# Homo sapiens PRPSAP1, Phosphoribosyl pyrophosphate synthase-associated protein 1 (entries 1 to 253 of 759)

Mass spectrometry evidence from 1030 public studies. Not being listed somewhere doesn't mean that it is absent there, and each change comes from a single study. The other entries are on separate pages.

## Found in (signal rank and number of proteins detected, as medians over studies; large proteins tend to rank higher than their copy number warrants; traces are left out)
Purkinje cells | rank 280 of 3400 (1 study)
trophectoderm-like cells | rank 540 of 8600 (1 study)
blood | rank 350 of 3400 (1 study)
carotid atherosclerotic plaque | rank 420 of 4400 (1 study)
MAST109 cells | rank 800 of 8700 (1 study)
articular chondrocytes | rank 760 of 7200 (1 study)
NCI-H660 cells | rank 910 of 9500 (1 study)
KCNR cells | rank 890 of 8700 (1 study)
Mast97 cells | rank 1000 of 8700 (1 study)
2-cell embryo | rank 890 of 6100 (1 study)
germinal vesicle oocytes | rank 950 of 6000 (1 study)
red blood cells | rank 380 of 840 (3 studies, 260 to 520)
JeKo-1 cells | rank 980 of 5500 (1 study)
oocytes | rank 590 of 1900 (1 study)
blastocyst | rank 1000 of 5800 (1 study)
SK-HEP-1 cells | rank 850 of 3600 (1 study)
MelJuSo cells | rank 1300 of 6700 (1 study)
SaOS-2 cells | rank 1400 of 7000 (1 study)
PSN1 cells | rank 1500 of 8900 (1 study)
EA.hy926 cells | rank 1500 of 7900 (2 studies, 1300 to 1700)
primary hepatocytes | rank 1200 of 4900 (3 studies, 830 to 1600)
pancreatic stellate cells | rank 1100 of 4200 (1 study)
MNT-1 cells | rank 1300 of 5800 (2 studies, 1300 to 1400)
lens | rank 570 of 980 (1 study)
A2780 cells | rank 1600 of 7300 (3 studies, 1500 to 2800)
iris | rank 980 of 2800 (1 study)
intervertebral disc | rank 700 of 1400 (1 study)
bone marrow stromal stem cells | rank 1100 of 3700 (1 study)
glioma stem cells | rank 1600 of 7000 (3 studies, 1100 to 2600)
epidermis | rank 980 of 2600 (1 study)
MKL-1 cells (Homo sapiens with Merkel cell polyomavirus) | rank 1200 of 3900 (1 study)
HK-2 cells (Homo sapiens with Severe acute respiratory syndrome coronavirus 2) | rank 1300 of 4300 (1 study)
head and neck squamous cell carcinoma tumor | rank 1800 of 9200 (1 study)
medulla oblongata | rank 1000 of 2900 (1 study)
dermal microvascular endothelial cells | rank 1600 of 6700 (2 studies, 1500 to 1700)
HepAD38 cells | rank 1300 of 4400 (1 study)
intestinal organoid monolayers (Homo sapiens with microbial community) | rank 1600 of 6300 (1 study)
CD34+ hematopoietic stem/progenitor cells | rank 1700 of 7000 (1 study)
HMy2.C1R cells | rank 1800 of 7700 (1 study)
low-grade serous ovarian cancer cells | rank 1200 of 3400 (1 study)
pancreatic cancer cells | rank 1700 of 7000 (2 studies, 1600 to 1800)
bronchoalveolar lavage fluid | rank 1400 of 4600 (1 study)
anterior lens capsule | rank 1500 of 5500 (1 study)
HEK293A cells | rank 1400 of 4400 (1 study)
liver | rank 1400 of 4800 (18 studies, middle half 1200 to 1800)
SCaBER cells | rank 1500 of 5400 (1 study)
LX-2 cells | rank 1800 of 7300 (2 studies, 1500 to 2100)
sperm | rank 1400 of 4500 (6 studies, 1000 to 2700)
ABC-1 cells | rank 1200 of 3300 (1 study)
SKOV3-IP1 cells | rank 1700 of 6300 (1 study)
MCF7-TR cells | rank 1200 of 3100 (1 study)
Panc-1 cells | rank 1600 of 5600 (8 studies, middle half 1400 to 1900)
A549-hACE2 cells (Homo sapiens with Severe acute respiratory syndrome coronavirus 2) | rank 1800 of 6700 (1 study)
A549 cells (Homo sapiens with Influenza A virus) | rank 1800 of 7100 (4 studies, 1300 to 3800)
lymphoma cell lines | rank 2100 of 9100 (1 study)
HUVEC-CS cells | rank 1700 of 5900 (1 study)
CD4+ T cells | rank 1500 of 4900 (2 studies, 1200 to 1800)
dental pulp stem cells | rank 1500 of 4400 (1 study)
OE19 cells | rank 1300 of 3200 (1 study)
Ewing sarcoma cells | rank 1900 of 7300 (1 study)
testis | rank 1400 of 3900 (2 studies, 780 to 2000)
glioblastoma stem cells | rank 1300 of 3400 (1 study)
macrophages | rank 1400 of 3900 (1 study)
HepG2 cells | rank 1700 of 5800 (21 studies, middle half 1500 to 2300)
MDA-MB-468 cells | rank 1700 of 5600 (5 studies, 1200 to 2800)
OCI-Ly1 cells | rank 2000 of 7900 (1 study)
MOLM-13 cells | rank 1700 of 5800 (3 studies, 1400 to 3600)
LS1034 cells | rank 2000 of 7900 (1 study)
A549-hACE2 cells | rank 1900 of 6700 (1 study)
RERF-LC-KJ cells | rank 1300 of 3300 (1 study)
Hs 578T cells | rank 1700 of 5500 (1 study)
A549 cells (Homo sapiens with Severe acute respiratory syndrome coronavirus 2) | rank 1500 of 4500 (3 studies, 1400 to 1700)
HaCaT cells | rank 2100 of 8400 (3 studies, 1600 to 4000)
HT-29 cells | rank 2100 of 8300 (4 studies, 1700 to 2200)
craniopharyngioma | rank 1400 of 3600 (1 study)
OVCAR-8 cells | rank 1800 of 6000 (3 studies, 1500 to 2300)
umbilical vein endothelial cells | rank 1800 of 5900 (3 studies, 1700 to 2200)
1321N1 cells | rank 2400 of 11000 (1 study)
OECM-1 cells | rank 1900 of 6700 (1 study)
hepatocytes | rank 1400 of 3500 (7 studies, 1200 to 2500)
293T cells (Homo sapiens with Severe acute respiratory syndrome coronavirus 2) | rank 2000 of 7600 (1 study)
brainstem | rank 1500 of 4000 (1 study)
NB1 cells | rank 2100 of 8300 (2 studies)
PC-3 cells | rank 1900 of 6400 (9 studies, middle half 1600 to 2500)
143B cells | rank 1600 of 4500 (1 study)
intervertebral disc (Homo sapiens with Mycobacterium tuberculosis) | rank 880 of 1400 (1 study)
retinal pigment epithelium | rank 2000 of 7100 (1 study)
THP-1 cells (Homo sapiens with Semliki Forest virus) | rank 1700 of 4900 (1 study)
QBI-293 cells | rank 2000 of 7000 (1 study)
SK-N-BE(2)-C cells | rank 1600 of 4700 (1 study)
SH-SY5Y cells | rank 2100 of 7500 (12 studies, middle half 1700 to 2700)
cancer cell lines | rank 2000 of 6900 (2 studies, 1200 to 2800)
Ramos cells | rank 1600 of 4500 (5 studies, 1300 to 1800)
SW1463 cells | rank 2200 of 8600 (1 study)
BJ fibroblasts | rank 1200 of 2500 (1 study)
blood neutrophils | rank 1500 of 4000 (6 studies, 1300 to 1700)
hTERT RPE-1 cells | rank 2100 of 7100 (3 studies, 2000 to 2400)
Ewing sarcoma xenograft tumors (Homo sapiens with Mus musculus) | rank 1800 of 5600 (1 study)
T24 cells | rank 1600 of 4400 (4 studies, 1600 to 2000)
colon cancer cells | rank 1900 of 6100 (1 study)
endothelial cells | rank 1600 of 4300 (1 study)
pancreas | rank 1900 of 6300 (2 studies, 1800 to 2100)
liver metastasis | rank 2100 of 7000 (1 study)
Jurkat cells | rank 1900 of 6200 (17 studies, middle half 1500 to 2300)
choroid plexus organoids | rank 2000 of 6300 (1 study)
nasal epithelium ALI culture (Homo sapiens with Severe acute respiratory syndrome coronavirus 2) | rank 1600 of 4300 (1 study)
LN-229 cells | rank 1300 of 2900 (1 study)
brain organoids (Homo sapiens with Oropouche virus) | rank 1800 of 5200 (1 study)
B cells | rank 1700 of 4900 (2 studies, 1700 to 1800)
MEL202 R625G-DEG cells | rank 2200 of 7900 (1 study)
BT-474 cells | rank 1900 of 5800 (4 studies, 1400 to 3000)
A549 cells (Homo sapiens with Influenza B virus) | rank 1800 of 5300 (1 study)
urinary bladder | rank 1700 of 4600 (1 study)
HEK293T cells | rank 1900 of 5600 (40 studies, middle half 1400 to 2800)
memory T cells | rank 1900 of 5500 (1 study)
H292 cells | rank 1000 of 1700 (1 study)
HCCLM3 cells | rank 1900 of 5800 (1 study)
cerebellum | rank 1400 of 3300 (3 studies, 1200 to 2000)
A549 cells (Homo sapiens with Simian adenovirus Y25 with Severe acute respiratory syndrome coronavirus 2) | rank 2000 of 6400 (1 study)
urothelial tumoroids | rank 1600 of 3800 (1 study)
Huh1 cells | rank 1900 of 5900 (2 studies, 1800 to 2100)
BE(2)-C cells | rank 1900 of 5400 (2 studies, 1800 to 2000)
nasal epithelium ALI culture | rank 1700 of 4300 (1 study)
HFE cells | rank 1100 of 1700 (1 study)
MDA-MB-415 cells | rank 1600 of 4000 (1 study)
urothelial tumor cells | rank 1600 of 3700 (1 study)
PANC-1 and stellate cell co-culture | rank 1200 of 2200 (1 study)
HEL cells | rank 1900 of 5500 (1 study)
RPTEC/TERT1 cells | rank 1600 of 4000 (1 study)
cultured breast cell line | rank 2200 of 6900 (1 study)
RKO cells | rank 1900 of 5200 (7 studies, 710 to 3300)
white matter | rank 1900 of 5200 (2 studies, 1800 to 2000)
colon goblet cells | rank 2200 of 6800 (1 study)
Flp-In 293 cells | rank 2300 of 7700 (1 study)
OVSAHO cells | rank 1800 of 5000 (1 study)
cerebral organoids | rank 2000 of 6100 (7 studies, 1100 to 2800)
HaCaT cells (Homo sapiens with Human alphaherpesvirus 1) | rank 2000 of 5800 (1 study)
skin tumor | rank 2100 of 6500 (1 study)
induced pluripotent stem cells | rank 2300 of 7700 (14 studies, middle half 1700 to 3000)
SNU-387 cells | rank 2100 of 6300 (2 studies, 1500 to 2700)
placenta barrier model | rank 2200 of 7000 (1 study)
HCT116 cells | rank 1900 of 5400 (32 studies, middle half 1500 to 2500)
RD cells | rank 2300 of 7700 (2 studies, 1800 to 2800)
LOUCY cells | rank 1600 of 3600 (1 study)
HFFF-TERT fibroblasts | rank 2200 of 6900 (2 studies, 1900 to 2500)
cortical organoids | rank 1900 of 4900 (4 studies, 1400 to 3300)
SCC61 cells | rank 1500 of 3300 (1 study)
adrenal gland | rank 2100 of 6300 (3 studies, 1600 to 2300)
LM3 cells | rank 1900 of 5300 (1 study)
D283 Med cells | rank 2600 of 9600 (1 study)
SW48 cells | rank 1600 of 3400 (1 study)
parietal cortex | rank 1600 of 3700 (1 study)
cartilage chondrocytes | rank 1500 of 3100 (1 study)
EGI-1 cells | rank 2000 of 5800 (1 study)
jejunal enteroids | rank 2200 of 6700 (1 study)
SK-N-BE(2) cells | rank 2200 of 6600 (2 studies, 1500 to 2900)
BT-549 cells | rank 2300 of 7000 (3 studies, 1700 to 3100)
mesenchymal stem cells | rank 1900 of 4800 (4 studies, 1000 to 4000)
SW480 cells | rank 2400 of 7900 (5 studies, 1500 to 4800)
neural progenitor cells | rank 2300 of 7300 (3 studies, 1800 to 2800)
A549-ACE2 cells (Homo sapiens with Severe acute respiratory syndrome-related coronavirus) | rank 2000 of 5700 (1 study)
HFFF-TERT fibroblasts (Homo sapiens with Vaccinia virus) | rank 2300 of 6900 (2 studies, 2000 to 2600)
imBMEP-A cells | rank 1600 of 3500 (1 study)
MD55A3 cells | rank 2400 of 7700 (1 study)
H1792 cells | rank 1500 of 2900 (1 study)
BEAS-2B cells | rank 1900 of 5100 (2 studies, 1300 to 2600)
prostate | rank 1900 of 4700 (2 studies, 1500 to 2200)
PNT1A cells | rank 2000 of 5300 (1 study)
U2OS cells | rank 2000 of 5400 (17 studies, middle half 1600 to 2700)
glioblastoma cells | rank 2200 of 6800 (4 studies, 1800 to 2800)
MRC-5 cells (Homo sapiens with Simian adenovirus Y25 with Severe acute respiratory syndrome coronavirus 2) | rank 2100 of 5900 (1 study)
MV4-11 cells | rank 2200 of 6300 (6 studies, 1800 to 3300)
NALM-6 cells | rank 2500 of 8100 (1 study)
Huh7 cells (Homo sapiens with MERS coronavirus) | rank 2300 of 6900 (1 study)
iPSC-derived neurons | rank 2300 of 6900 (5 studies, 1300 to 3200)
brain | rank 1900 of 5100 (3 studies, 1800 to 2100)
frontal lobe | rank 1500 of 3000 (1 study)
HSB-2 cells | rank 1600 of 3300 (1 study)
LM2 cells | rank 2400 of 7400 (1 study)
meibomian gland carcinoma cells | rank 1700 of 3800 (1 study)
Huh7 cells (Homo sapiens with Severe acute respiratory syndrome coronavirus 2) | rank 2400 of 7600 (1 study)
NCI-H1650 cells | rank 1600 of 3300 (1 study)
MOLT-4 cells | rank 2100 of 5600 (2 studies, 1800 to 2300)
A549-ACE2 cells (Homo sapiens with Severe acute respiratory syndrome coronavirus 2) | rank 2100 of 5700 (3 studies, 1700 to 4000)
NCI-H292 cells | rank 2100 of 6000 (1 study)
naive T cells | rank 2000 of 5400 (1 study)
medulloblastoma | rank 2400 of 7700 (2 studies, 2200 to 2600)
HMC3 cells | rank 2500 of 8100 (2 studies, 930 to 4000)
LNCaP cells | rank 2200 of 6100 (6 studies, 1300 to 2300)
mobilized peripheral blood CD34+ cells | rank 2500 of 8300 (1 study)
A549-ACE2 cells | rank 2100 of 5700 (3 studies, 1700 to 4200)
telencephalic organoids | rank 2100 of 5900 (1 study)
cervical squamous cell carcinoma cells | rank 2200 of 6300 (1 study)
786-O cells | rank 1200 of 1900 (2 studies, 980 to 1400)
fibroblasts (Homo sapiens with Murine respirovirus) | rank 2400 of 7300 (1 study)
DU145 cells | rank 2200 of 6200 (2 studies)
LNCaP-abl cells | rank 1200 of 1900 (1 study)
GP2d cells | rank 2200 of 6200 (1 study)
U-87 MG cells | rank 2400 of 7400 (3 studies, 2000 to 3700)
substantia nigra | rank 2000 of 5000 (2 studies, 1900 to 2100)
1BR3-hTERT cells | rank 2400 of 7400 (1 study)
chronic lymphocytic leukemia cells | rank 1700 of 3800 (3 studies, 1600 to 2600)
double-positive cells | rank 2100 of 5800 (1 study)
MDA-MB-231 cells | rank 2000 of 4900 (31 studies, middle half 1700 to 2500)
neuroblastoma cells | rank 1800 of 3800 (1 study)
MM.1S cells | rank 2100 of 5600 (8 studies, middle half 1900 to 2400)
H4 cells | rank 2000 of 5100 (1 study)
Caki-1 cells | rank 1500 of 2800 (2 studies, 1300 to 1700)
MOLT-16 cells | rank 1600 of 3400 (1 study)
sputum | rank 1400 of 2600 (1 study)
podocytes | rank 1500 of 2700 (2 studies, 1400 to 1500)
mural thrombus | rank 1200 of 1700 (1 study)
MRC-5 cells | rank 2000 of 4700 (2 studies, 1800 to 2100)
meninges | rank 1600 of 3100 (1 study)
Tig120 fibroblasts | rank 1700 of 3500 (1 study)
bone marrow reticulocytes | rank 1200 of 1700 (1 study)
frontal cortex | rank 1700 of 3700 (5 studies, 980 to 2100)
urothelial cells (Homo sapiens with BK polyomavirus) | rank 2500 of 7500 (1 study)
fibroblasts (Homo sapiens with human cytomegalovirus) | rank 2300 of 6600 (1 study)
293T cells | rank 2100 of 5400 (2 studies, 2000 to 2200)
dermal fibroblasts | rank 2200 of 5800 (7 studies, 110 to 3100)
ALL-SIL cells | rank 1700 of 3300 (1 study)
HK-2 cells | rank 2000 of 4600 (2 studies, 1500 to 2400)
A-498 cells | rank 2100 of 5300 (2 studies, 2000 to 2200)
urothelial cells | rank 2500 of 7500 (1 study)
HUVEC | rank 2300 of 6500 (5 studies, 1900 to 3600)
entorhinal cortex | rank 2000 of 4800 (1 study)
pheochromocytoma cells | rank 1700 of 3600 (1 study)
induced neurons | rank 2200 of 5900 (5 studies, 1700 to 3200)
tear fluid | rank 1600 of 3100 (3 studies, 1600 to 1800)
microglia | rank 2500 of 7200 (1 study)
A549 cells | rank 2300 of 6500 (24 studies, middle half 1700 to 2800)
teratoma | rank 1700 of 3400 (1 study)
differentiated neurons | rank 1700 of 3200 (1 study)
intestinal epithelial cell monolayers | rank 2200 of 5500 (1 study)
hepatocyte spheroids | rank 1600 of 3200 (3 studies, 1400 to 1800)
KM12 cells | rank 2200 of 5500 (2 studies)
KYSE-270 cells | rank 2700 of 8300 (1 study)
bone marrow mesenchymal progenitor cells | rank 1700 of 3500 (1 study)
triple-negative breast cancer cells | rank 1400 of 2300 (1 study)
T-ALL cells | rank 2000 of 4800 (2 studies, 1200 to 2800)
perirhinal cortex | rank 2000 of 4900 (1 study)
medulloblastoma tumor | rank 2700 of 8300 (1 study)
ovarian clear cell carcinoma cells | rank 2300 of 6100 (1 study)
fibroblasts | rank 2400 of 6800 (5 studies, 1700 to 5300)
iPSC-derived cortical neurons | rank 2200 of 5500 (2 studies)
cultured adipocytes | rank 2300 of 6000 (1 study)
A549 cells (Homo sapiens with Human adenovirus C serotype 5) | rank 2200 of 5600 (1 study)
myotubes | rank 2000 of 4800 (1 study)
Huh7 cells | rank 2500 of 7400 (8 studies, middle half 2200 to 3200)
C3A cells | rank 1700 of 3400 (1 study)
CD4+CCR6+ T cells | rank 2100 of 5000 (1 study)
VL-17A cells | rank 2300 of 6100 (1 study)